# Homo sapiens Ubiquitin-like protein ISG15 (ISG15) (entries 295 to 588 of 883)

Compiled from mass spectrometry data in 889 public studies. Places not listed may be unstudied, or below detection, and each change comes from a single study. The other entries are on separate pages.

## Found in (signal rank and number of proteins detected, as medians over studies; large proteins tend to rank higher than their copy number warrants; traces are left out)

• MFM223 and MDA-MB-231 cells [rank 2400 of 6900 (1 study)]
• kidney organoids [rank 1700 of 3500 (1 study)]
• liver metastasis [rank 2400 of 7000 (1 study)]
• Ramos cells [rank 2100 of 5500 (4 studies, 690 to 3400)]
• CD4+CCR6+ T cells [rank 2000 of 5000 (1 study)]
• OE19 cells [rank 1600 of 3200 (1 study)]
• myoblasts (Homo sapiens with Zika virus) [rank 1700 of 3300 (1 study)]
• LX-2 cells [rank 2500 of 7300 (2 studies, 1900 to 3000)]
• A549 cells [rank 2500 of 7500 (10 studies, middle half 1100 to 4600)]
• MOLM-13 cells [rank 2500 of 7600 (2 studies, 2100 to 2900)]
• mesenchymal stem cells [rank 2000 of 4800 (4 studies, 950 to 4500)]
• colon mucosa [rank 2000 of 4900 (1 study)]
• low-grade serous ovarian carcinoma cell lines [rank 2100 of 5500 (1 study)]
• breast [rank 2400 of 6600 (2 studies, 1900 to 2800)]
• mesangial cells [rank 2400 of 6800 (1 study)]
• MV4-11 cells [rank 2300 of 6000 (5 studies, 1900 to 3300)]
• glioblastoma stem cells [rank 1600 of 2900 (2 studies, 1400 to 1800)]
• SK-HEP-1 cells [rank 1800 of 3600 (1 study)]
• umbilical cord blood [rank 1400 of 2200 (1 study)]
• RCC4 cells [rank 2300 of 6300 (1 study)]
• melanoma [rank 2500 of 7300 (3 studies, 2400 to 2700)]
• MEG-01 cells [rank 2500 of 7300 (2 studies, 1300 to 3800)]
• iPSC-derived astrocytes [rank 2500 of 6900 (3 studies, 1100 to 3300)]
• hepatic progenitor cells [rank 1700 of 3400 (1 study)]
• dermal lymphatic endothelial cells [rank 2100 of 4600 (1 study)]
• NB1 cells [rank 2800 of 8300 (2 studies, 2100 to 3400)]
• SUIT-2 cells [rank 1500 of 2500 (1 study)]
• P12-ICHIKAWA cells [rank 1700 of 3300 (1 study)]
• coronary artery smooth muscle cells [rank 1800 of 3600 (2 studies, 1600 to 2000)]
• naive T cells [rank 2200 of 5400 (1 study)]
• HEL92.1.7 cells [rank 2300 of 5800 (1 study)]
• LOUCY cells [rank 1800 of 3600 (1 study)]
• EBC-1 cells [rank 2600 of 7100 (1 study)]
• organotypic epidermis [rank 2500 of 6700 (1 study)]
• HepG2 cells [rank 2500 of 6700 (16 studies, middle half 2100 to 3100)]
• glomerulus [rank 1600 of 2700 (2 studies, 870 to 2300)]
• bone marrow leukemic blasts [rank 1400 of 2200 (1 study)]
• oral squamous cell carcinoma [rank 2100 of 4600 (1 study)]
• cultured adipocytes [rank 2400 of 6000 (1 study)]
• Huh7 cells (Homo sapiens with Severe acute respiratory syndrome coronavirus 2) [rank 2400 of 5900 (2 studies, 640 to 4100)]
• meninges [rank 1700 of 3100 (1 study)]
• myoblasts [rank 1800 of 3400 (1 study)]
• tear fluid [rank 1700 of 3000 (5 studies, 1100 to 2000)]
• primary hepatocytes [rank 2300 of 5400 (2 studies, 1800 to 2800)]
• AC16 cells [rank 2500 of 6500 (2 studies, 2300 to 2700)]
• blood platelets [rank 2000 of 4100 (1 study)]
• hepatocytes [rank 1900 of 3500 (7 studies, 1200 to 3300)]
• skin [rank 2200 of 4700 (3 studies, 1200 to 3100)]
• AC16 cells (Homo sapiens with Severe acute respiratory syndrome coronavirus 2) [rank 2100 of 4400 (1 study)]
• U251 cells [rank 2300 of 5400 (1 study)]
• carotid artery [rank 1500 of 2200 (1 study)]
• HCC1937 cells [rank 2000 of 4100 (1 study)]
• blood neutrophils [rank 2200 of 4500 (3 studies, 1800 to 3500)]
• SK-N-SH cells (Homo sapiens with West Nile virus) [rank 1800 of 3200 (1 study)]
• HMC3 cells [rank 2900 of 8100 (2 studies, 1300 to 4500)]
• KG-1a cells [rank 2500 of 6000 (1 study)]
• SUM159PT cells [rank 2400 of 5500 (3 studies, 1800 to 3000)]
• lung endothelial cells [rank 3000 of 8500 (1 study)]
• melanoma tumor [rank 1700 of 2700 (1 study)]
• hepatic stellate cells [rank 2600 of 6400 (1 study)]
• CHLA-266 cells [rank 1700 of 2700 (1 study)]
• fibroblasts [rank 2700 of 6800 (3 studies, 770 to 4700)]
• THP-1 macrophages (Homo sapiens with Vaccinia virus) [rank 2800 of 7200 (1 study)]
• HEL cells [rank 2400 of 5500 (1 study)]
• iPSC-derived cardiomyocyte differentiation culture [rank 2200 of 4400 (1 study)]
• RPMI-8226 cells [rank 2600 of 6200 (2 studies, 1100 to 4100)]
• aortic endothelial cells [rank 2600 of 6100 (2 studies, 1600 to 3500)]
• HFFF-TERT fibroblasts (Homo sapiens with Human betaherpesvirus 5) [rank 2800 of 7000 (2 studies, 2200 to 3400)]
• bone marrow mesenchymal stem cells [rank 2100 of 4000 (3 studies, 570 to 3000)]
• keratinocytes [rank 2200 of 4200 (4 studies, 360 to 2800)]
• trophectoderm stem cells [rank 1800 of 3000 (1 study)]
• kidney [rank 2000 of 3700 (2 studies, 1500 to 2500)]
• KM12 cells [rank 2500 of 5500 (2 studies, 1500 to 3500)]
• brain microvascular endothelial cells [rank 2300 of 4900 (5 studies, 1900 to 2700)]
• KM12L4a cells [rank 2500 of 5600 (1 study)]
• cervical squamous cell carcinoma cells [rank 2700 of 6300 (1 study)]
• dermal microvascular endothelial cells [rank 2800 of 6700 (2 studies, 2200 to 3300)]
• skin-derived mast cells [rank 2200 of 4100 (1 study)]
• PLB-985 cells [rank 2600 of 5900 (1 study)]
• colorectal tumor [rank 2200 of 4000 (5 studies, 860 to 4200)]
• frontal cortex [rank 2200 of 4100 (1 study)]
• liver [rank 2400 of 4800 (16 studies, middle half 1700 to 3200)]
• thoracic aorta [rank 2800 of 6800 (1 study)]
• aortic smooth muscle cells [rank 2500 of 5300 (1 study)]
• prostate cancer organoids [rank 2900 of 7100 (1 study)]
• differentiated neural progenitor cells [rank 2600 of 5900 (1 study)]
• granulosa cells [rank 2500 of 5200 (2 studies, 1900 to 3000)]
• endothelial colony forming cells [rank 3100 of 8300 (1 study)]
• SKM-1 cells [rank 2700 of 6000 (1 study)]
• chronic lymphocytic leukemia cells [rank 2100 of 3600 (2 studies, 1700 to 2500)]
• Tig120 fibroblasts [rank 2000 of 3500 (1 study)]
• liver spheroids [rank 2700 of 5900 (1 study)]
• circulating osteoprogenitor cells [rank 1900 of 2900 (1 study)]
• coronary artery endothelial cells [rank 2200 of 3900 (4 studies, 900 to 3300)]
• rectal cancer [rank 2200 of 4000 (1 study)]
• Huh7 cells (Homo sapiens with SARS coronavirus) [rank 2800 of 6500 (1 study)]
• HL-60 cells [rank 2700 of 5700 (3 studies, 2300 to 2900)]
• RC-K8 cells [rank 3100 of 7800 (1 study)]
• myotubes [rank 2400 of 4800 (1 study)]
• craniopharyngioma [rank 2600 of 5300 (1 study)]
• lung adenocarcinoma cells [rank 3000 of 7100 (2 studies, 2600 to 3300)]
• BJ-5ta cells [rank 2800 of 6400 (1 study)]
• MDA-MB-468 cells [rank 2900 of 6700 (3 studies, 1900 to 3100)]
• K562 cells [rank 3000 of 6900 (15 studies, middle half 2300 to 4300)]
• NCI-H23 cells [rank 2800 of 6100 (2 studies, 1900 to 3700)]
• colon organoids [rank 3100 of 7500 (1 study)]
• OCI-AML5 cells [rank 2800 of 5900 (1 study)]
• giant cell tumor of bone cells [rank 3000 of 7000 (1 study)]
• skeletal muscle myotubes [rank 2100 of 3600 (1 study)]
• cortical organoids [rank 2500 of 4800 (1 study)]
• kidney tubular epithelial cells [rank 3500 of 9200 (1 study)]
• brain endothelial cells [rank 3300 of 8500 (1 study)]
• pluripotent stem cells [rank 2700 of 5600 (1 study)]
• iPSC-derived endothelial cells [rank 3000 of 6700 (1 study)]
• OVCAR-8 cells [rank 2900 of 6300 (2 studies, 1400 to 4400)]
• monocyte-derived mature dendritic cells (Homo sapiens with Human alphaherpesvirus 2) [rank 2300 of 3900 (1 study)]
• QH cells [rank 2200 of 3500 (1 study)]
• MIA PaCa-2 cells [rank 2900 of 6100 (7 studies, 880 to 4700)]
• pancreatic neuroendocrine neoplasm [rank 3100 of 7000 (1 study)]
• HPB-ALL cells [rank 2100 of 3200 (1 study)]
• NCI-H929 cells [rank 3400 of 8500 (1 study)]
• Caki-2 cells [rank 2100 of 3300 (1 study)]
• Huh7 cells (Homo sapiens with MERS coronavirus) [rank 3100 of 6900 (1 study)]
• neural progenitor cells [rank 3000 of 6500 (2 studies, 2400 to 3500)]
• LNCaP AI cells [rank 3000 of 6700 (1 study)]
• internal thoracic artery endothelial cells [rank 2000 of 3000 (1 study)]
• liver endothelial cells [rank 3400 of 8400 (1 study)]
• right atrial appendage [rank 2300 of 3900 (1 study)]
• AML cells [rank 2800 of 5800 (4 studies, 2400 to 3000)]
• MOLT-4 cells [rank 2900 of 6100 (1 study)]
• MD55A3 cells [rank 3300 of 7700 (1 study)]
• colon [rank 2600 of 4800 (3 studies, 1700 to 3000)]
• RS4;11 cells [rank 2900 of 5800 (1 study)]
• osteoblasts [rank 3200 of 7100 (1 study)]
• vertebra [rank 2800 of 5700 (1 study)]
• PL-21 cells [rank 2900 of 5700 (1 study)]
• HFF-1 cells (Homo sapiens with Monkeypox virus) [rank 2100 of 3000 (1 study)]
• H226 cells [rank 2100 of 3100 (1 study)]
• induced pluripotent stem cells [rank 3400 of 7900 (10 studies, middle half 2800 to 4400)]
• NCI-H838 cells [rank 2100 of 3100 (1 study)]
• T2 cells [rank 2600 of 4700 (1 study)]
• carotid atherosclerotic plaque [rank 2500 of 4400 (1 study)]
• HepAD38 cells [rank 2600 of 4400 (1 study)]
• tumor [rank 3100 of 6200 (1 study)]
• OCI-AML3 cells [rank 2800 of 5200 (2 studies, 1400 to 4100)]
• synovial membrane [rank 3200 of 7000 (1 study)]
• HFFF-TERT fibroblasts (Homo sapiens with human cytomegalovirus) [rank 3000 of 5800 (1 study)]
• hTERT RPE-1 cells [rank 3400 of 7800 (2 studies, 3000 to 3900)]
• stem cell-derived cerebral organoids [rank 2900 of 5600 (1 study)]
• A549 cells (Homo sapiens with Severe acute respiratory syndrome coronavirus 2) [rank 3000 of 6000 (2 studies, 2000 to 4000)]
• KYSE-270 cells [rank 3600 of 8300 (1 study)]
• brain [rank 3000 of 5700 (2 studies, 2700 to 3300)]
• adrenal gland [rank 3300 of 6900 (2 studies, 2500 to 4000)]
• MOLT-16 cells [rank 2300 of 3400 (1 study)]
• Caco-2 cells (Homo sapiens with Severe acute respiratory syndrome coronavirus 2) [rank 2800 of 5100 (4 studies, 810 to 3200)]
• mature monocyte-derived dendritic cells (Homo sapiens with human herpesvirus 2) [rank 2500 of 3800 (1 study)]
• luminal progenitor cells [rank 3000 of 5800 (1 study)]
• EA.hy926 cells [rank 3500 of 7900 (2 studies, 3000 to 4100)]
• left ventricle [rank 3300 of 6700 (2 studies, 2900 to 3700)]
• 451Lu cells [rank 2500 of 4000 (1 study)]
• cardiac fibroblasts [rank 2500 of 3900 (1 study)]
• occipital artery [rank 2600 of 4200 (1 study)]
• aortic valve [rank 2500 of 3800 (1 study)]
• OV231 cells [rank 3400 of 7200 (1 study)]
• Ewing sarcoma xenograft tumors (Homo sapiens with Mus musculus) [rank 3000 of 5600 (1 study)]
• embryoid bodies [rank 2800 of 4700 (1 study)]
• U1 cells (Homo sapiens with Human immunodeficiency virus 1) [rank 3300 of 6400 (1 study)]
• embryonic stem cells [rank 3700 of 8100 (4 studies, 860 to 4600)]
• BT-20 cells [rank 2600 of 4000 (1 study)]
• cerebral organoids [rank 3400 of 6800 (4 studies, 2800 to 4000)]
• U937 cells [rank 3300 of 6100 (4 studies, 2700 to 4300)]
• temporal artery [rank 2700 of 4200 (1 study)]
• GSC456 glioblastoma stem cells [rank 3500 of 7000 (1 study)]
• HFFF2 cells [rank 3500 of 6700 (1 study)]
• mature monocyte-derived dendritic cells (Homo sapiens with human herpesvirus 1) [rank 2600 of 3800 (1 study)]
• urinary bladder [rank 2900 of 4600 (1 study)]
• pancreas [rank 3400 of 6400 (2 studies, 3000 to 3800)]
• MCF10A cells [rank 3700 of 7400 (3 studies, 1600 to 4800)]
• colorectal cancer organoids [rank 3400 of 6300 (2 studies, 3000 to 3800)]
• Ishikawa cells [rank 3100 of 5400 (2 studies, 1700 to 4600)]
• sperm [rank 3000 of 5000 (3 studies, 2500 to 3700)]
• iPSC-derived dopaminergic neurons [rank 4000 of 8800 (1 study)]
• endothelial cells [rank 2800 of 4300 (1 study)]
• EGI-1 cells [rank 3300 of 5800 (1 study)]
• naive pluripotent stem cells [rank 2800 of 4300 (1 study)]
• A-498 cells [rank 3700 of 7400 (1 study)]
• U-87 MG cells [rank 3800 of 7900 (2 studies, 3200 to 4500)]
• TIG-3 cells [rank 3600 of 6700 (1 study)]
• urothelial cells [rank 3800 of 7500 (1 study)]
• SNU-C5 cells (Homo sapiens with Escherichia coli) [rank 4200 of 9100 (1 study)]
• myocardium [rank 3400 of 6000 (1 study)]
• foreskin fibroblasts [rank 3100 of 4900 (2 studies, 1200 to 4900)]
• telencephalic organoids [rank 3400 of 5900 (1 study)]
• peripheral blood leukemia cells [rank 3400 of 5600 (1 study)]
• cerebral cortex [rank 3500 of 6100 (2 studies, 3100 to 3900)]
• NIH:OVCAR-3 cells [rank 3200 of 4900 (1 study)]
• SNU-C5 cells [rank 4100 of 8000 (1 study)]
• urothelial cells (Homo sapiens with BK polyomavirus) [rank 4000 of 7500 (1 study)]
• iPSC-derived cardioids [rank 3200 of 4600 (1 study)]
• SK-N-SH cells (Homo sapiens with Severe acute respiratory syndrome coronavirus 2) [rank 3200 of 4600 (1 study)]
• renal proximal tubular epithelial cells [rank 4100 of 7500 (1 study)]
• medulloblastoma [rank 4000 of 7200 (1 study)]
• MM6 cells [rank 3700 of 5900 (1 study)]
• interventricular septum [rank 3500 of 5400 (1 study)]
• choroid plexus organoids [rank 3800 of 6300 (1 study)]
• pancreatic islets [rank 3600 of 5800 (2 studies, 2700 to 4600)]
• NCI-H1568 cells [rank 4100 of 7200 (1 study)]
• CD34+ hematopoietic stem/progenitor cells [rank 4000 of 7000 (1 study)]
• transplanted colon organoids [rank 4000 of 6700 (1 study)]
• OVSAHO cells [rank 3400 of 5000 (1 study)]
• hippocampal graft (Homo sapiens with Mus musculus) [rank 4200 of 7600 (1 study)]
• HT-1080 cells [rank 4600 of 8900 (1 study)]
• ML-2 cells [rank 3700 of 5800 (1 study)]
• Mono-Mac-6 cells [rank 3800 of 6000 (1 study)]
• UT-7 cells [rank 3700 of 5900 (1 study)]
• skull [rank 3500 of 5100 (1 study)]
• renal proximal tubular epithelial cells (Homo sapiens with BK polyomavirus) [rank 4200 of 7500 (1 study)]
• AMO-1 cells [rank 3600 of 5300 (1 study)]
• TEX cells [rank 4100 of 6800 (1 study)]
• hippocampus [rank 3600 of 5300 (1 study)]
• TT cells [rank 4500 of 8100 (1 study)]
• intestinal organoid monolayers (Homo sapiens with microbial community) [rank 4000 of 6300 (1 study)]
• HAP1 cells [rank 4400 of 7600 (5 studies, 1900 to 5800)]
• patient-derived tumoroids [rank 4100 of 6600 (1 study)]
• GP2d cells [rank 4100 of 6700 (1 study)]
• CA1 region of hippocampus [rank 3700 of 5300 (1 study)]
• MM1 cells [rank 4100 of 6400 (2 studies, 3600 to 4500)]
• SIG-M5 cells [rank 3900 of 5800 (1 study)]
• 2-cell embryo [rank 4000 of 6100 (1 study)]
• WM239A cells [rank 4300 of 7200 (1 study)]
• 293T cells [rank 4500 of 7600 (1 study)]
• 293T cells (Homo sapiens with Severe acute respiratory syndrome coronavirus 2) [rank 4500 of 7600 (1 study)]
• A375 cells [rank 4000 of 6100 (8 studies, middle half 3200 to 5500)]
• HaCaT cells (Homo sapiens with Human alphaherpesvirus 1) [rank 3900 of 5800 (1 study)]
• double-positive cells [rank 3900 of 5800 (1 study)]
• SK-MEL-2 cells [rank 4200 of 6600 (1 study)]
• K029A cells [rank 4200 of 6300 (1 study)]
• 1321N1 cells [rank 5500 of 11000 (1 study)]
• proximal tubular epithelial cells [rank 4200 of 6400 (1 study)]
• iPSC-derived retinal pigment epithelium [rank 4800 of 7600 (1 study)]
• SK-MEL-28 cells [rank 5700 of 11000 (1 study)]
• NALM-6 cells [rank 5000 of 8100 (1 study)]
• LP-1 cells [rank 5100 of 8100 (1 study)]
• KBM-7 cells [rank 4900 of 7500 (1 study)]
• LM2 cells [rank 4900 of 7400 (1 study)]
• prefrontal cortex [rank 5400 of 8500 (1 study)]
• mammary xenograft tumor (Homo sapiens with Mus musculus) [rank 5500 of 8100 (1 study)]
• SW1463 cells [rank 5700 of 8600 (1 study)]

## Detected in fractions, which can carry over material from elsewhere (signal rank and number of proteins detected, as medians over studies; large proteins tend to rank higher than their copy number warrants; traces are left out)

• MCF7 cells, cytosol [rank 40 of 810 (1 study)]
• HCT116 cells, culture medium [rank 83 of 2400 (1 study)]
• LS1034 cells, culture medium [rank 170 of 5700 (1 study)]
• PANC-1 cells, culture medium [rank 130 of 2800 (1 study)]
• IMR-90 cells, soluble fraction [rank 210 of 7100 (1 study)]
• SiHa cells, cytoplasm [rank 120 of 2200 (1 study)]
• 16HBE14o- cells, microvesicles [rank 250 of 3800 (1 study)]
• pancreatic cancer stem cells, culture medium [rank 180 of 1400 (1 study)]
• HCT116 cells, extracellular vesicles [rank 210 of 1800 (1 study)]
• pancreatic cancer cell lines, nucleus [rank 270 of 2800 (1 study)]
• virions (Human betaherpesvirus 5 with Homo sapiens) [rank 310 of 2800 (1 study)]
• SW480 cells, culture medium [rank 430 of 5100 (1 study)]
• pancreatic cancer cell lines, cell surface [rank 360 of 3600 (1 study)]
• LoVo cells, culture medium [rank 280 of 2100 (1 study)]
• myotubes, culture medium [rank 310 of 2500 (1 study)]
• endometrial tumor, extracellular vesicles [rank 190 of 900 (1 study)]
• HT-29 cells, culture medium [rank 300 of 2200 (1 study)]
• 16HBE14o- cells, microvesicles (Homo sapiens with Mycobacteroides abscessus) [rank 480 of 4500 (1 study)]
• pancreatic cancer cells, culture medium [rank 270 of 1300 (1 study)]
• dermal fibroblasts, extracellular matrix [rank 290 of 1400 (1 study)]
• T24 cells, extracellular matrix [rank 250 of 880 (1 study)]
• MIA PaCa-2 cells, culture medium [rank 440 of 2600 (1 study)]
• MDA-MB-231 cells, culture medium [rank 470 of 2300 (2 studies, 340 to 590)]
• myeloma plasma cells, cell surface [rank 450 of 2000 (1 study)]
• vascular smooth muscle cells, extracellular vesicles [rank 630 of 3900 (1 study)]
• HUVEC, culture medium [rank 580 of 3100 (1 study)]
• COLO 205 cells, culture medium [rank 500 of 2200 (1 study)]
• blood plasma, depleted of abundant proteins [rank 500 of 2200 (1 study)]
• MDA-MB-231 cells, extracellular vesicles [rank 500 of 2100 (1 study)]
• MDA-MB-231 cells, cytosol [rank 730 of 4200 (1 study)]
• pancreatic cancer cell lines, culture medium [rank 470 of 1800 (1 study)]
• N/TERT keratinocytes, cell surface [rank 630 of 2800 (1 study)]
• LoVo cells, extracellular vesicles [rank 530 of 2000 (1 study)]
• apoptotic bodies, extracellular vesicles [rank 570 of 2200 (1 study)]
• BxPC-3 cells, culture medium [rank 670 of 2600 (1 study)]
• HT-29 cells, extracellular vesicles [rank 640 of 2300 (1 study)]
• fibroblasts, cytosol (Homo sapiens with Murine respirovirus) [rank 1100 of 5900 (1 study)]
• nasal epithelial cells, mucus [rank 890 of 4000 (1 study)]
• ascites, extracellular vesicles [rank 780 of 2900 (1 study)]
• Jurkat cells, extracellular vesicles [rank 930 of 3600 (1 study)]
• cerebral cortex, microvessels [rank 1200 of 6100 (1 study)]
• BLaER1 cells, chromatin [rank 1100 of 4800 (1 study)]
• engineered vascular tissue, ECM-enriched extract (guanidine) [rank 1600 of 7800 (1 study)]
• colorectal cancer organoids, culture medium [rank 1100 of 3700 (1 study)]
• foreskin fibroblasts, cytoplasm [rank 1600 of 5900 (1 study)]
• engineered vascular tissue, soluble extract [rank 2100 of 8100 (1 study)]